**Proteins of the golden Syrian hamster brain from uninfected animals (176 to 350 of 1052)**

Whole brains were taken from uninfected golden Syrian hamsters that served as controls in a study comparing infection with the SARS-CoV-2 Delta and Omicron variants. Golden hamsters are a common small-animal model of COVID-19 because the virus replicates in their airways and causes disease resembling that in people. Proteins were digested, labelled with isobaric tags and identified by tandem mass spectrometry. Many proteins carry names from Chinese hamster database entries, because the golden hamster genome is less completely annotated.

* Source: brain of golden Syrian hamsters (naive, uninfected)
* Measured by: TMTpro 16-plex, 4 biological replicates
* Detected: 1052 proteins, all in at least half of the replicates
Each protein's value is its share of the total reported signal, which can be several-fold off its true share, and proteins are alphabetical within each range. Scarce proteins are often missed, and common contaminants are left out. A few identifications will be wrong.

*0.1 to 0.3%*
gene name,description
Arhgdia,Rho GDP-dissociation inhibitor 1
CgPICR_000094,
CgPICR_000097,2-phospho-D-glycerate hydro-lyase
CgPICR_000130,6-phosphofructokinase
CgPICR_000395,Elongation factor 1-beta
CgPICR_000755,Sodium/potassium-transporting ATPase subunit beta
CgPICR_001695,Amino acid transporter
CgPICR_001841,Mitochondrial import inner membrane translocase subunit Tim10
CgPICR_002480,Citrate synthase
CgPICR_002603,
CgPICR_003338,Serine/arginine-rich splicing factor 1
CgPICR_003523,
CgPICR_003620,Profilin
CgPICR_004373,Cysteinylglycine-S-conjugate dipeptidase
CgPICR_004401,WDR1
CgPICR_004913,Pyruvate dehydrogenase E1 component subunit beta
CgPICR_005028,Calcium/calmodulin-dependent protein kinase
CgPICR_005510,Metallothionein
CgPICR_006228,Gamma-synuclein
CgPICR_007146,MARCKS-related protein
CgPICR_007672,
CgPICR_007692,
CgPICR_007850,Phosphoglycerate mutase
CgPICR_008188,Mitochondrial import inner membrane translocase subunit
CgPICR_008241,TIMM9
CgPICR_009118,V-type proton ATPase subunit F
CgPICR_009657,60S acidic ribosomal protein P2
CgPICR_009848,Succinate-semialdehyde dehydrogenase
CgPICR_009926,Small monomeric GTPase
CgPICR_010212,15 kDa phosphoprotein enriched in astrocytes
CgPICR_010375,
CgPICR_010758,Cytochrome b-c1 complex subunit 7
CgPICR_010963,UQCRC2
CgPICR_011104,
CgPICR_013643,
CgPICR_014920,
CgPICR_016958,V-type proton ATPase subunit a
CgPICR_017118,Voltage-dependent anion-selective channel protein 3
CgPICR_017338,NRCAM
CgPICR_018000,Proteasome subunit alpha type
CgPICR_018024,ADP-ribosylation factor GTPase-activating protein 1
CgPICR_018652,
CgPICR_018715,
CgPICR_018852,MSN
CgPICR_019711,
Cnbp,CCHC-type zinc finger nucleic acid binding protein
Dpysl4,Dihydropyrimidinase-related protein 4
H671_1g1302,"Spectrin beta chain, brain 1 isoform 1"
H671_1g1605,Far upstream element-binding protein 1
H671_1g1785,Calcineurin subunit B type 1
H671_1g2629,Ras-related protein Rab-3
H671_21271,Cell adhesion molecule 2 isoform 1
H671_2g6716,Calbindin
H671_3g10221,"Elongation factor Tu, mitochondrial"
H671_3g8579,Amphiphysin
H671_3g8659,Rab GDP dissociation inhibitor
H671_3g8712,Nebulette-like protein
H671_3g9882,Parkinson disease 7 domain-containing protein 1
H671_4g11512,Thymosin beta-4-like protein
H671_4g12054,Acetyltransferase component of pyruvate dehydrogenase complex
H671_5g13622,Reticulon-1
H671_xg20330,SH3 domain-binding glutamic acid-rich-like protein
HPRT1,Hypoxanthine-guanine phosphoribosyltransferase
I79_001665,Fascin
I79_001777,(S)-3-amino-2-methylpropionate transaminase
I79_002192,Outer mitochondrial membrane protein porin 2
I79_002357,Calcium-transporting ATPase
I79_005071,Neurocan core protein
I79_005851,Glucosidase 2 subunit beta
I79_006118,"Alpha-1,4 glucan phosphorylase"
I79_007242,Syntaxin-1A
I79_007497,Microtubule-associated proteins 1A/1B light chain 3A
I79_008602,"NADH-ubiquinone oxidoreductase 75 kDa subunit, mitochondrial"
I79_009045,Ran-specific GTPase-activating protein
I79_009173,Tudor domain-containing protein 12
I79_009882,Elongation factor 1-alpha
I79_011849,Drebrin-like protein
I79_011988,Protein-tyrosine-phosphatase
I79_013848,Elongation factor 2
I79_014183,Proto-oncogene C-crk
I79_014274,2-phospho-D-glycerate hydro-lyase
I79_014392,Purkinje cell protein 4-like protein 1
I79_014432,F-actin-capping protein subunit beta
I79_014499,Chromogranin-A
I79_014951,Synapsin-2
I79_016879,Alpha-adducin
I79_017072,Ubiquitin
I79_018582,Hsc70-interacting protein
I79_019150,Nucleosome assembly protein 1-like 5
I79_019291,AP-2 complex subunit alpha
I79_019429,Contactin-1
I79_022246,Maillard deglycase
I79_023475,Serine/threonine-protein phosphatase 2B catalytic subunit alpha isoform
Ldha,L-lactate dehydrogenase
Nedd8,Ubiquitin-like protein NEDD8
PDH-A1,Pyruvate dehydrogenase E1 component subunit alpha
Ppp2r1a,Serine/threonine-protein phosphatase 2A 65 kDa regulatory subunit A alpha isoform isoform X2
PRDX1,Peroxiredoxin-1
Q4PNY4,"Fumarate hydratase, mitochondrial"
Ramac,Protein FAM103A1
TUBB5,Tubulin beta-5 chain
Vapb,"Vesicle-associated membrane protein, associated protein B and C"
Ywhah,14-3-3 protein eta isoform X2

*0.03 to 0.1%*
gene,name
CgPICR_002132,
CgPICR_002255,Septin-5
CgPICR_007215,Nuclear distribution protein C homolog
CgPICR_009163,
CgPICR_009559,Serine/threonine-protein phosphatase
CgPICR_009811,
CgPICR_010161,
CgPICR_010318,
CgPICR_010762,
CgPICR_011304,
CgPICR_011940,Protein disulfide-isomerase
CgPICR_013895,
CgPICR_013998,
CgPICR_014403,Proteasome subunit beta
CgPICR_016207,6-phosphogluconolactonase
CgPICR_017309,
CgPICR_018008,40S ribosomal protein S21
CgPICR_018737,
CgPICR_019874,
CgPICR_019983,Tubulin beta chain
CgPICR_019987,KHSRP
CgPICR_020635,
CgPICR_021415,NECAP1
Chmp4b,Charged multivesicular body protein 4B
Cndp2,Cytosolic non-specific dipeptidase
Dbn1,Drebrin
Fabp3,"Fatty acid binding protein 3, muscle and heart"
Fabp5,Fatty acid-binding protein 5 isoform X2
H671_1g1127,Voltage-dependent calcium channel subunit alpha-2/delta-1
H671_1g1898,Profilin
H671_1g1958,Proteasome subunit alpha type
H671_1g2246,Protein NDRG2
H671_1g3085,Ubiquitin carboxyl-terminal hydrolase
H671_2g6623,Hyaluronan and proteoglycan link protein 1
H671_3g10083,Spectrin beta chain
H671_3g8580,Amphiphysin
H671_3g9373,Neurofilament light polypeptide
H671_4g11658,AP-2 complex subunit mu
H671_4g12865,Dynamin-1-like protein
H671_4g13111,Cell adhesion molecule 2 isoform 1
H671_4g13293,Solute carrier family 26 member 6-like protein
H671_5g13701,E3 ubiquitin-protein ligase
I79_000282,Heat shock factor-binding protein 1
I79_001414,Ubiquitin carboxyl-terminal hydrolase
I79_003013,Abl interactor 2
I79_003040,Dihydrolipoamide acetyltransferase component of pyruvate dehydrogenase complex
I79_003519,"Transmembrane protease, serine 7"
I79_004204,Syntaxin-12
I79_005974,Four and a half LIM domains protein 1
I79_006109,Peptidylprolyl isomerase
I79_006846,Ubiquitin-conjugating enzyme E2 G2
I79_007578,Neurofascin
I79_008088,Heat shock protein HSP 90-beta
I79_008702,Histone H2A type 1
I79_008770,"NADH dehydrogenase [ubiquinone] iron-sulfur protein 4, mitochondrial"
I79_009616,Lamin-A/C
I79_013775,Proteasome subunit alpha type
I79_014456,Isocitrate dehydrogenase
I79_015523,Secernin-1
I79_015642,Transcription elongation factor A protein-like 5
I79_016337,CCT-beta
I79_017988,AP-2 complex subunit alpha
I79_019367,Heterogeneous nuclear ribonucleoprotein D0
I79_021823,"Cytochrome b-c1 complex subunit 6, mitochondrial"
I79_024382,Phosphohydroxythreonine aminotransferase
LOC118237649,Actin-related protein 2
MT2,Metallothionein-2
Pak3,Serine/threonine-protein kinase PAK 3
Phf24,PHD finger protein 24
PRDX2,Peroxiredoxin-2
Rac1,small monomeric GTPase
Rap1a,small monomeric GTPase